## Secisbp2 Selenocysteine insertion sequence-binding protein 2 in Mus musculus

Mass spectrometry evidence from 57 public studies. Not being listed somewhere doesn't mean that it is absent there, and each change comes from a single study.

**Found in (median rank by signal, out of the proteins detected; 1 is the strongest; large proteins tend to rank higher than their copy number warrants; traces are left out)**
* B cells [#1800 of 7500 (1 study)]
* bone marrow inflammatory monocytes [#2000 of 6700 (1 study)]
* Th17 cells [#2900 of 6000 (1 study)]
* ML-1 cells [#3300 of 7000 (1 study)]
* skin fibroblasts [#3100 of 5400 (1 study)]
* T-cell blasts [#2800 of 4100 (1 study)]
* CD8+ T cells [#3800 of 7400 (6 studies, 3200 to 4900)]
* Th2 cells [#3900 of 7200 (1 study)]
* cytotoxic T cells [#3800 of 6700 (2 studies, 3600 to 3900)]
* CGR8 cells [#3600 of 6000 (1 study)]
* activated B cells [#4100 of 7800 (2 studies, 3900 to 4300)]
* mini-oocytes [#3800 of 6000 (1 study)]
* IMG microglial cells [#4400 of 7700 (2 studies, 3900 to 4800)]
* colon [#4700 of 8800 (1 study)]
* BV-2 cells [#4500 of 8100 (1 study)]
* lymph node T cells [#4200 of 7000 (1 study)]
* T cells [#4400 of 7400 (1 study)]
* pluripotent stem cells [#4300 of 7000 (1 study)]
* microglia [#4100 of 6300 (1 study)]
* Hepa 1-6 cells [#4600 of 7800 (1 study)]
* prefrontal cortex [#4200 of 6400 (1 study)]
* kidney tubules [#4300 of 6600 (1 study)]
* embryonic stem cells [#4500 of 7200 (2 studies, 4100 to 4900)]
* liver [#4600 of 7300 (9 studies, middle half 3400 to 5400)]
* hepatoma cells [#5000 of 8600 (1 study)]
* MH22a cells [#4300 of 6300 (1 study)]
* blood progenitor cells [#5000 of 8300 (1 study)]
* testis [#5700 of 9500 (2 studies, 5500 to 5800)]
* kidney [#6000 of 11000 (1 study)]
* cortical neurons [#5900 of 8600 (1 study)]
* brain [#6600 of 11000 (1 study)]

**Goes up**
* LPS + IL-4 stimulation vs naive, in primary B cells from mouse lymph nodes, activated in culture: 12-fold (n=3)
* activated vs naive, in primary B cells from mouse lymph nodes: 2.7-fold (n=3)
* LPS and IL-4 (24 h) vs naive, in CD19+ B cells sorted from lymph nodes of adult C57BL/6 mice: 3.2-fold (n=3)
* anti-CD40 + IL-4 (40 h) vs naive, in B cells purified from lymph nodes of adult C57BL/6 mice: 3-fold (n=3)
* anti-IgM (40 h) vs naive, in B cells purified from lymph nodes of adult C57BL/6 mice: 2.4-fold (n=3)
* anti-IgM + anti-CD40 (40 h) vs naive, in B cells purified from lymph nodes of adult C57BL/6 mice: 2.9-fold (n=3)
* anti-IgM + anti-CD40 + IL-4 (40 h) vs naive, in B cells purified from lymph nodes of adult C57BL/6 mice: 3.5-fold (n=3)
* anti-IgM + IL-4 (40 h) vs naive, in B cells purified from lymph nodes of adult C57BL/6 mice: 3.5-fold (n=3)
* CD3/CD28 stimulation for 48 h vs not stimulated, Foxk1 knockout, in CD8+ T cells from wild-type mice: 1.8-fold (n=4)
* wild-type Citrobacter rodentium infection vs uninfected, in intestinal epithelial cells isolated from the colon of mice: 1.4-fold (n=2)

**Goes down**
* NMDA-induced chemical LTD vs untreated, in primary cortical neurons cultured from E16.5 C57BL/6 mouse embryos: 1.4-fold (n=4)
* CYLD-deficient vs wild-type, day 3 of reprogramming, in mouse embryonic fibroblasts and early iPSC colonies during reprogramming with Yamanaka factors: 2-fold (n=3)
* CYLD-deficient vs wild-type, day 4 of reprogramming, in mouse embryonic fibroblasts and early iPSC colonies during reprogramming with Yamanaka factors: 1.8-fold (n=3)
* tirapazamine-resistant subline (kept in 5 µM tirapazamine) vs parental line, in mouse MH22a hepatoma cells: 1.3-fold (n=3)
* postnatal day 15 vs day 10, in oocytes isolated from mouse ovaries: quantified only in P10 (n=6)

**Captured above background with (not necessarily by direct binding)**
* APEX2-CDK3 proximity labeling vs control AAV, in biotin-phenol proximity-labeled streptavidin pull-downs from AAV-infected primary mouse cortical neurons: quantified only in APEX2-CDK3 (n=3)
* FLAG-Eif4a2 isoform 1 pull-down vs empty FLAG vector, in anti-FLAG pull-downs from Eif4a2-knockout mouse embryonic stem cells: quantified only in Eif4a2 iso1 (n=3)

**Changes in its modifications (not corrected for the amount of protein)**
* S229 phosphorylation (Q3U1C4): insulin stimulation vs no insulin, both untreated, in 3T3-L1 adipocytes differentiated in culture from fibroblasts: quantified only in control insulin (n=4)
* S229 phosphorylation (Q3U1C4): insulin (100 nM, 10 min) vs no insulin, in control cells, in mouse 3T3-L1 adipocytes differentiated in culture: 11-fold higher (n=6)
* S229 phosphorylation (Q3U1C4): insulin (100 nM, 10 min) vs no insulin, in chronic insulin-treated cells, in mouse 3T3-L1 adipocytes differentiated in culture: 3.6-fold higher (n=4)
* S229 phosphorylation (Q3U1C4): insulin (100 nM, 10 min) vs no insulin, in dexamethasone-treated cells, in mouse 3T3-L1 adipocytes differentiated in culture: 14-fold higher (n=4)
* S229 phosphorylation (Q3U1C4): insulin (100 nM, 10 min) vs no insulin, in TNF-treated cells, in mouse 3T3-L1 adipocytes differentiated in culture: 7-fold higher (n=4); this study has 4 more such comparisons
* S229 phosphorylation (Q3U1C4): EPO vs untreated, wild-type JAK2, in mouse Ba/F3 pro-B cells expressing JAK2: 2.3-fold higher (n=4)
* S229 phosphorylation (Q3U1C4): quizartinib (1.5 h) vs untreated, in mouse Ba/F3 cells expressing FLT3-ITD with the insertion in the juxtamembrane domain: 3.5-fold lower (n=4)
* S229 phosphorylation (Q3U1C4): quizartinib (24 h) vs untreated, in mouse Ba/F3 cells expressing FLT3-ITD with the insertion in the juxtamembrane domain: 3.4-fold lower (n=4)
* S229 phosphorylation (Q3U1C4): quizartinib (1.5 h) vs untreated, in mouse Ba/F3 cells expressing FLT3-ITD with the insertion in the tyrosine kinase domain: 2.4-fold lower (n=4)
* S229 phosphorylation (Q3U1C4): quizartinib (24 h) vs untreated, in mouse Ba/F3 cells expressing FLT3-ITD with the insertion in the tyrosine kinase domain: 2.8-fold lower (n=4)
* S229 phosphorylation (Q3U1C4): HBSS starvation (1 h) vs fed DMEM, in ULK1-re-expressing cells, in ULK1/ULK2 double knockout mouse embryonic fibroblasts: 2.3-fold lower (n=5)